# UBA6, Ubiquitin like modifier activating enzyme 6, Bos taurus

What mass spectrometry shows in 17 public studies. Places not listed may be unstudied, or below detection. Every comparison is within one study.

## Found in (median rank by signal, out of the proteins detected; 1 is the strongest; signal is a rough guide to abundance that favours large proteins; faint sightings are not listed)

* arcuate nucleus [rank 290 of 4300 (1 study)]
* oocytes [rank 200 of 840 (1 study)]
* blastocyst [rank 570 of 2000 (1 study)]
* embryo [rank 570 of 1700 (1 study)]
* rumen epithelium [rank 840 of 3000 (1 study)]
* submandibular gland [rank 860 of 3100 (1 study)]
* anterior pituitary [rank 950 of 3800 (1 study)]
* testis [rank 1100 of 4400 (1 study)]
* peripheral blood lymphocytes [rank 780 of 1900 (1 study)]
* kidney [rank 1400 of 5200 (1 study)]
* sperm [rank 870 of 1700 (3 studies, 870 to 1300)]
* granulosa cells [rank 1600 of 4100 (1 study)]
* myoblasts [rank 1900 of 4800 (1 study)]
* 8-12 cell embryo [rank 1100 of 1600 (1 study)]
* MDBK cells [rank 1900 of 3100 (1 study)]
* MDBK cells (Bos taurus with Caprine alphaherpesvirus 1) [rank 1900 of 3100 (1 study)]

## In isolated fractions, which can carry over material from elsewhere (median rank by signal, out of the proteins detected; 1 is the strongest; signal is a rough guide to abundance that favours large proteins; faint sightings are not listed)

* seminal plasma, extracellular vesicles [rank 450 of 1800 (1 study)]

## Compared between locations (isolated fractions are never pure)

* outer cortex region 2 vs inner cortex — insoluble fraction of lens cortex fiber cells from bovine lenses — 1.8× higher (n=4)